## Equus caballus C-type lectin domain family 3 member A (CLEC3A)

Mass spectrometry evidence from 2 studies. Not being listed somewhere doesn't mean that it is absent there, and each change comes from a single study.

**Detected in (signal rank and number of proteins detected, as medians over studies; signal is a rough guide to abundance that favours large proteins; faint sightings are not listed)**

• articular cartilage  #72 of 3000 (1 study)
• deep digital flexor tendon  #1700 of 3900 (1 study)

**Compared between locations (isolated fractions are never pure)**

• Equus caballus | deep digital flexor tendon vs common digital extensor tendon | quantified only in Deep digital flexor (n=19)